**Cricetulus griseus Glypican-1 (I79_005296)**

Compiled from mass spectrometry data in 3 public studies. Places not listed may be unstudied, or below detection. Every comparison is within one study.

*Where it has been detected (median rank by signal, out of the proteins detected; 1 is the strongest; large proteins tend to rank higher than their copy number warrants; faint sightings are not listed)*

CHO-K1GS cells — #420 of 4700 (1 study)
CHO-K1 cells — #1300 of 5500 (1 study)

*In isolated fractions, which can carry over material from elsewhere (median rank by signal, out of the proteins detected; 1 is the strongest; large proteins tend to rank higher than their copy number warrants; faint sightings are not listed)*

CHO cells, subcellular fractions pooled — #560 of 4600 (1 study)

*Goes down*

stationary phase (168 h) vs exponential growth phase (96 h) — non-antibody-producing CHO-K1GS cells grown in shake-flask culture — 2.4x (n=4)